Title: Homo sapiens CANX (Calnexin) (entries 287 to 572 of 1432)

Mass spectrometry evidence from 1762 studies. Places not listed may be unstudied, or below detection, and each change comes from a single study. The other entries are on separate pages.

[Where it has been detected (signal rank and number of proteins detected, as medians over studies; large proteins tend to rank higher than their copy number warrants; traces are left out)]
MDA-MB-231 cells: #110 of 4100 (39 studies, middle half 66 to 180)
T47D cells: #110 of 4300 (8 studies, middle half 50 to 280)
2-cell embryo: #130 of 6100 (1 study)
jejunal enteroids: #140 of 6700 (1 study)
SK-N-BE(2) cells (Homo sapiens with Human alphaherpesvirus 3): #130 of 5600 (1 study)
KM12C cells: #140 of 6800 (1 study)
bronchial epithelial cells: #100 of 3700 (3 studies, 85 to 790)
WPMY-1 cells: #94 of 3100 (1 study)
SeAx cells: #100 of 3500 (1 study)
cardiac organoids: #120 of 5200 (2 studies, 98 to 150)
tumor pericytes: #130 of 5600 (1 study)
KM12SM cells: #140 of 6700 (1 study)
Hep3B2.1-7 cells: #140 of 6600 (1 study)
ARPE-19 cells: #140 of 6600 (2 studies, 76 to 200)
monocyte-derived mature dendritic cells (Homo sapiens with Human alphaherpesvirus 2): #110 of 3900 (1 study)
iPSC-derived macrophages: #110 of 4500 (4 studies, 66 to 160)
bone marrow mesenchymal stromal cells: #120 of 4800 (2 studies, 110 to 130)
Ewing sarcoma cells: #150 of 7300 (1 study)
SU-DIPGXIII cells: #88 of 2600 (1 study)
coronary artery smooth muscle cells: #100 of 3600 (2 studies, 100 to 110)
germinal vesicle oocytes: #130 of 6000 (1 study)
H460 cells: #120 of 4800 (2 studies, 8 to 230)
Kasumi-1 cells: #120 of 4500 (3 studies, 37 to 1400)
SW480 cells: #140 of 6500 (9 studies, middle half 120 to 190)
HEL92.1.7 cells: #130 of 5800 (1 study)
SNU-C5 cells: #160 of 8000 (1 study)
monocyte-derived macrophages: #100 of 3400 (11 studies, middle half 96 to 120)
MKL-1 cells (Homo sapiens with Merkel cell polyomavirus): #110 of 3900 (1 study)
pancreas: #110 of 3600 (6 studies, 8 to 580)
MEL202 R625G-DEG cells: #160 of 7900 (1 study)
dermal microvascular endothelial cells: #150 of 6700 (2 studies, 85 to 210)
KBM-7 cells: #160 of 7500 (1 study)
olfactory neuroepithelial cells: #97 of 2900 (1 study)
iPSC-derived endothelial cells: #150 of 6700 (1 study)
HEK293A cells: #120 of 4400 (1 study)
U-937 cells: #130 of 4900 (7 studies, 78 to 290)
hepatocyte spheroids: #100 of 3200 (3 studies, 75 to 200)
peripheral blood leukocytes: #120 of 4100 (1 study)
MV4-11 cells: #140 of 6300 (6 studies, 46 to 690)
HEK293 cells: #130 of 5400 (53 studies, middle half 98 to 210)
ovarian tumor: #160 of 7300 (3 studies, 79 to 200)
HBLAK cells: #89 of 2400 (1 study)
myotubes: #91 of 2500 (3 studies, 81 to 440)
HFFF-TERT fibroblasts (Homo sapiens with Vaccinia virus): #150 of 6900 (2 studies, 150 to 160)
CHLA-266 cells: #95 of 2700 (1 study)
OCI-AML5 cells: #140 of 5900 (1 study)
BT-20 cells: #140 of 6000 (2 studies, 45 to 240)
double-positive cells: #140 of 5800 (1 study)
SNU-C5 cells (Homo sapiens with Escherichia coli): #180 of 9100 (1 study)
lentoid bodies: #170 of 8700 (1 study)
bronchial epithelial cells (Homo sapiens with Severe acute respiratory syndrome coronavirus 2): #140 of 5400 (1 study)
HFFF-TERT fibroblasts: #150 of 6900 (2 studies, 150 to 160)
A549 cells (Homo sapiens with Severe acute respiratory syndrome coronavirus 2): #120 of 4100 (4 studies, 110 to 140)
HUVEC: #140 of 6000 (7 studies, 76 to 190)
U-87 MG cells: #130 of 5200 (4 studies, 95 to 240)
T24 cells: #140 of 5700 (3 studies, 97 to 330)
intracellular in epithelial cells (Pseudomonas aeruginosa with Homo sapiens): #120 of 4200 (1 study)
BxPC-3 cells: #110 of 3300 (3 studies, 110 to 190)
pelvis: #140 of 5400 (1 study)
internal thoracic artery endothelial cells: #100 of 3000 (1 study)
osteoblasts: #160 of 7100 (1 study)
brain microvascular endothelial cells: #130 of 4900 (5 studies, 120 to 140)
BLM cells: #160 of 7700 (1 study)
SCC61 cells: #110 of 3300 (1 study)
cortical neurons: #88 of 2200 (1 study)
MIA PaCa-2 cells: #140 of 5100 (13 studies, middle half 93 to 160)
MKN cells: #90 of 2200 (1 study)
stem cell-derived cardiomyocyte aggregates: #120 of 4000 (1 study)
intestinal organoid monolayers (Homo sapiens with microbial community): #150 of 6300 (1 study)
OVCAR-3 cells: #160 of 7300 (3 studies, 53 to 200)
medulloblastoma: #170 of 7700 (2 studies, 150 to 190)
HL-60 cells: #130 of 4600 (6 studies, 16 to 350)
A375R cells: #140 of 5600 (1 study)
HCT116 cells: #140 of 5100 (34 studies, middle half 100 to 200)
iPSC-derived neural stem cells (Homo sapiens with Dengue virus): #75 of 1500 (1 study)
MEG-01 cells: #170 of 7300 (2 studies, 130 to 200)
T-ALL cells: #140 of 4800 (2 studies, 110 to 160)
foreskin fibroblasts: #110 of 3000 (3 studies, 71 to 120)
ovarian clear cell carcinoma cells: #150 of 6100 (1 study)
Ishikawa cells: #140 of 5400 (2 studies, 55 to 230)
monocyte-derived mature dendritic cells (Homo sapiens with Human alphaherpesvirus 1): #120 of 3900 (1 study)
KGN cells: #130 of 4100 (3 studies, 110 to 140)
Expi293F cells: #120 of 3400 (1 study)
colorectal cancer organoids: #140 of 4600 (4 studies, 120 to 240)
LN-18 cells: #95 of 2300 (1 study)
MCF10A cells: #120 of 3400 (11 studies, middle half 98 to 150)
Huh7 cells (Homo sapiens with Dengue virus): #86 of 1800 (1 study)
triple-negative breast cancer cells: #96 of 2300 (1 study)
Huh7 xenograft tumor (Homo sapiens with Mus musculus): #130 of 4400 (1 study)
dermal fibroblasts: #150 of 5300 (10 studies, middle half 130 to 190)
premotor cortex: #120 of 3700 (1 study)
pleura: #150 of 5500 (1 study)
CD8+ CAR-T cells: #160 of 6400 (1 study)
anterior lens capsule: #150 of 5500 (1 study)
22Rv1 cells: #140 of 5100 (9 studies, middle half 76 to 190)
A549 cells (Homo sapiens with Influenza B virus): #150 of 5300 (1 study)
brain organoids (Homo sapiens with Oropouche virus): #150 of 5200 (1 study)
iPSC-derived neural stem cells: #80 of 1500 (1 study)
cardiac fibroblasts: #120 of 3200 (2 studies, 91 to 140)
neural stem cells: #190 of 8400 (2 studies, 160 to 220)
SET-2 cells: #160 of 5900 (1 study)
cerebral organoids: #150 of 5400 (9 studies, middle half 94 to 250)
synovial fibroblasts: #98 of 2200 (3 studies, 93 to 140)
osteosarcoma cells: #180 of 7100 (1 study)
iPSC-derived neurons: #180 of 6800 (6 studies, 95 to 270)
meningioma: #70 of 1100 (3 studies, 65 to 140)
A549 cells (Homo sapiens with Human adenovirus C serotype 5): #160 of 5600 (1 study)
NALM-6 cells: #190 of 8100 (1 study)
lung tumor: #150 of 4700 (5 studies, 59 to 240)
LS1034 cells: #190 of 7900 (1 study)
HEK293T cells: #150 of 4500 (49 studies, middle half 100 to 220)
BEAS-2B cells: #110 of 2500 (3 studies, 74 to 380)
HCC1937 cells: #140 of 4100 (1 study)
epiretinal membrane: #74 of 1200 (1 study)
iris: #120 of 2800 (1 study)
blood neutrophils: #130 of 3500 (10 studies, middle half 81 to 160)
MelJuSo cells: #160 of 5000 (2 studies, 95 to 220)
JHOC-5 cells: #180 of 6900 (2 studies, 150 to 220)
A-498 cells: #160 of 5300 (2 studies, 92 to 230)
blood platelets: #110 of 2600 (4 studies, 89 to 160)
medulloblastoma tumor: #200 of 8300 (1 study)
N/TERT keratinocytes: #150 of 4700 (1 study)
HFF-1 cells (Homo sapiens with Monkeypox virus): #120 of 3000 (1 study)
DLD-1 cells: #140 of 3800 (9 studies, middle half 88 to 170)
high-grade glioma: #130 of 3500 (2 studies, 120 to 140)
MDA-MB-435 cells: #100 of 2000 (1 study)
cardiac microtissue: #130 of 3300 (1 study)
occipital artery: #150 of 4200 (1 study)
SK-MEL-147 cells: #200 of 8000 (1 study)
LNCaP AI cells: #190 of 6700 (1 study)
MOLM-13 cells: #160 of 4800 (4 studies, 62 to 350)
AML cells: #170 of 5800 (4 studies, 31 to 240)
pancreatic neuroendocrine neoplasm: #190 of 7000 (1 study)
oocytes: #100 of 1900 (1 study)
Panc-1 cells: #170 of 5300 (9 studies, middle half 110 to 320)
temporal artery: #150 of 4200 (1 study)
iPSC-derived cardiomyocytes: #160 of 4600 (8 studies, middle half 92 to 240)
pheochromocytoma cells: #140 of 3600 (1 study)
pancreatic ductal adenocarcinoma cells: #88 of 1400 (1 study)
K562 cells: #180 of 5900 (24 studies, middle half 110 to 270)
SUM159PT cells: #170 of 5600 (6 studies, 51 to 340)
EA.hy926 cells: #210 of 7900 (2 studies, 63 to 350)
CD4+CCR6+ T cells: #170 of 5000 (1 study)
SH-SY5Y cells: #200 of 7100 (15 studies, middle half 130 to 330)
iPSC-derived midbrain dopaminergic neurons: #190 of 6800 (2 studies, 100 to 280)
1BR3-hTERT cells: #200 of 7400 (1 study)
prostate cancer organoids: #200 of 7100 (1 study)
PeTa cells: #140 of 3700 (1 study)
CD8+ T cell clones: #130 of 2800 (1 study)
A375 cells: #180 of 5600 (16 studies, middle half 97 to 240)
peripheral blood mononuclear cells: #180 of 5900 (5 studies, 40 to 620)
UMRC-2 cells: #120 of 2400 (1 study)
HT-29 cells: #200 of 7100 (6 studies, 140 to 440)
QBI-293 cells: #200 of 7000 (1 study)
glioblastoma tumor: #140 of 3100 (1 study)
monocytes (Homo sapiens with Zika virus): #130 of 2800 (1 study)
DU145 cells: #190 of 6200 (2 studies, 130 to 250)
neurons: #180 of 5800 (1 study)
RKO cells: #180 of 5200 (9 studies, middle half 65 to 220)
U1 cells (Homo sapiens with Human immunodeficiency virus 1): #200 of 6400 (1 study)
myoblasts: #130 of 2700 (2 studies, 83 to 170)
RMG-1 cells: #120 of 2500 (1 study)
prefrontal cortex: #170 of 5000 (2 studies, 150 to 200)
Burkitt lymphoma tumor: #170 of 4900 (1 study)
KURAMOCHI cells: #180 of 5100 (1 study)
2102Ep cells: #140 of 3200 (1 study)
iPSC-derived microglia: #170 of 4800 (4 studies, 100 to 180)
HaCaT cells (Homo sapiens with Human alphaherpesvirus 1): #190 of 5800 (1 study)
Huh1 cells: #190 of 5900 (2 studies, 100 to 270)
PEO1 cells: #200 of 6300 (1 study)
Panc 10.05 cells: #180 of 5500 (1 study)
mesangial cells: #200 of 6800 (1 study)
LM2 cells: #210 of 7400 (1 study)
HT-1080 cells: #180 of 5000 (5 studies, 130 to 360)
trophectoderm-like cells: #230 of 8600 (1 study)
neutrophils: #130 of 2900 (5 studies, 87 to 580)
SW620 cells: #180 of 5000 (6 studies, 110 to 510)
leukemic stem/progenitor cells: #220 of 7800 (1 study)
hTERT RPE-1 cells: #210 of 7100 (3 studies, 120 to 340)
sputum: #120 of 2200 (2 studies, 59 to 180)
HPAF-II cells: #160 of 3800 (2 studies, 77 to 240)
MOLT-4 cells: #190 of 5600 (2 studies, 120 to 260)
SNU-387 cells: #200 of 6300 (2 studies, 170 to 240)
paraganglioma: #150 of 3500 (1 study)
WaGa cells (Homo sapiens with Merkel cell polyomavirus): #160 of 4200 (1 study)
IMR-32 cells: #140 of 3200 (1 study)
platelets: #140 of 3100 (7 studies, 79 to 200)
LPS141 cells: #210 of 6600 (1 study)
induced neurons: #200 of 5900 (5 studies, 150 to 340)
primary hepatocytes: #180 of 4900 (3 studies, 150 to 250)
head and neck squamous cell carcinoma tumor: #250 of 9200 (1 study)
Ramos cells: #200 of 5500 (4 studies, 170 to 290)
KARPAS-45 cells: #150 of 3400 (1 study)
iPSC-derived skeletal muscle cells: #90 of 1200 (1 study)
BE(2)-C cells: #200 of 5400 (2 studies, 34 to 360)
HFF-1 cells: #180 of 4700 (4 studies, 77 to 230)
HAP1 cells: #220 of 7000 (12 studies, middle half 110 to 290)
hippocampal graft (Homo sapiens with Mus musculus): #230 of 7600 (1 study)
dentate gyrus: #190 of 4900 (1 study)
SKOV3-IP1 cells: #210 of 6300 (1 study)
SNU-423 cells: #220 of 6600 (1 study)
HSC-6 cells: #150 of 3200 (1 study)
EGI-1 cells: #200 of 5800 (1 study)
iPSC-derived podocytes: #160 of 3400 (1 study)
AC16 cells: #220 of 6500 (2 studies, 170 to 260)
monocytes: #150 of 2900 (4 studies, 120 to 250)
CHME3 cells: #170 of 3800 (1 study)
NCI-H292 cells: #120 of 2000 (1 study)
breast cell lines: #130 of 2300 (1 study)
vestibular schwannoma: #64 of 530 (1 study)
RCC4 cells: #220 of 6300 (1 study)
B-ALL cells: #120 of 1800 (1 study)
UM-UC-3 cells: #180 of 4100 (2 studies, 100 to 260)
SW1710 cells: #140 of 2500 (1 study)
VL-17A cells: #220 of 6100 (1 study)
liver: #190 of 4700 (21 studies, middle half 160 to 260)
colorectal tumor: #180 of 4000 (5 studies, 92 to 360)
skin tumor: #170 of 3500 (2 studies, 150 to 190)
skin fibroblasts: #180 of 3900 (10 studies, middle half 140 to 200)
prostate cancer cells: #190 of 4500 (4 studies, 42 to 200)
myoblasts (Homo sapiens with Zika virus): #160 of 3300 (1 study)
breast tumor: #160 of 3200 (9 studies, middle half 120 to 180)
Merkel cell carcinoma xenograft tumor (Homo sapiens with Mus musculus): #300 of 11000 (1 study)
LNCaP cells: #200 of 5000 (8 studies, middle half 160 to 260)
Huh7 cells (Homo sapiens with Poliovirus): #120 of 1800 (1 study)
honeycomb cyst airway: #170 of 3500 (1 study)
thoracic aorta: #240 of 6800 (1 study)
blastocyst: #220 of 5800 (1 study)
myospheres: #140 of 2500 (1 study)
endometrium: #180 of 4000 (1 study)
C1R cells: #140 of 2200 (1 study)
induced pluripotent stem cells: #240 of 7000 (20 studies, middle half 180 to 320)
NCI-H2030 cells: #220 of 5600 (2 studies, 170 to 270)
RD cells (Homo sapiens with Enterovirus A71): #150 of 2600 (1 study)
jejunal mucosa: #240 of 6400 (1 study)
ECRF24 cells: #170 of 3300 (1 study)
NT2 cells: #230 of 6100 (2 studies, 140 to 330)
HMC3 cells: #270 of 8100 (2 studies, 99 to 440)
COR-L24 cells: #270 of 8500 (1 study)
macrophages: #180 of 3600 (2 studies, 130 to 230)
endometrial stromal cells: #110 of 1300 (1 study)
cerebellum: #180 of 3700 (5 studies, 86 to 370)
coronary artery endothelial cells: #190 of 3900 (4 studies, 120 to 360)
mesenchymal stem cells: #210 of 4800 (4 studies, 74 to 430)
aortic smooth muscle cells: #220 of 5300 (1 study)
giant cell tumor of bone cells: #250 of 7000 (1 study)
amnion: #140 of 2100 (1 study)
LUHMES cells: #210 of 4700 (2 studies, 160 to 250)
HD-MB03 cells: #200 of 4300 (2 studies, 140 to 250)
MUTZ-3 cells: #200 of 4200 (1 study)
U2OS cells: #210 of 4800 (20 studies, middle half 130 to 260)
LN-229 cells: #140 of 2000 (2 studies, 92 to 180)
bile duct: #160 of 2800 (2 studies, 7 to 310)
H1299 cells: #260 of 7300 (3 studies, 120 to 260)
differentiated neurons: #170 of 3200 (1 study)
synovial membrane: #260 of 7000 (1 study)
trophectoderm stem cells: #170 of 3000 (1 study)
MDA-MB-415 cells: #200 of 4000 (1 study)
ovarian carcinoma: #200 of 4400 (1 study)
LP-1 cells: #280 of 8100 (1 study)
SiHa cells (Homo sapiens with Human papillomavirus type 16): #190 of 3900 (1 study)
Caki-1 cells: #150 of 2200 (3 studies, 130 to 160)
endothelial cells: #160 of 2700 (2 studies, 130 to 190)
urinary bladder: #170 of 3100 (2 studies, 160 to 190)
adrenal gland: #250 of 6300 (3 studies, 230 to 520)
iPS cells: #180 of 3400 (5 studies, 59 to 310)
lymphoblastoid cells: #190 of 3600 (2 studies, 160 to 220)
NIH:OVCAR-3 cells: #220 of 4900 (1 study)
umbilical vein endothelial cells: #200 of 4100 (6 studies, 150 to 300)
keratinocytes: #200 of 4100 (6 studies, 160 to 420)
CHP-212 cells: #140 of 1900 (1 study)
bone marrow mesenchymal stem cells: #200 of 4000 (3 studies, 110 to 820)
SEM cells: #290 of 8100 (1 study)
white blood cells: #150 of 2100 (2 studies, 130 to 160)
AsPC-1 cells: #200 of 4000 (3 studies, 150 to 290)
lung airway cells: #120 of 1500 (1 study)
lens: #100 of 980 (1 study)
mobilized peripheral blood CD34+ cells: #300 of 8300 (1 study)
jejunal enterocytes: #260 of 6200 (1 study)
thymus: #180 of 3100 (1 study)
vertebra bone marrow: #240 of 5400 (1 study)
NCI-H1975 cells: #240 of 5500 (2 studies, 220 to 270)
tumor: #260 of 6200 (1 study)
adipose-derived stem cells: #180 of 3100 (1 study)
JeKo-1 cells: #250 of 5500 (1 study)
NCI-H23 cells: #240 of 5400 (2 studies, 130 to 360)